Title: LDBPK_110070 – Uncharacterized protein in Leishmania donovani

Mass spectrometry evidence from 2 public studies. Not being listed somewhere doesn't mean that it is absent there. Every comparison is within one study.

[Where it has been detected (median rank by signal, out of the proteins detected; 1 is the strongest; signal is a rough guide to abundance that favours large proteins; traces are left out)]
- axenic amastigotes: no. 1500 of 2500 (1 study)
- cultured cells: no. 2800 of 5800 (2 studies, 2200 to 3500)

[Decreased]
- Leishmania donovani ornithine decarboxylase deletion (del-odc) promastigotes; 48 h putrescine starvation vs putrescine-supplemented 0 h: 1.4× (n=3)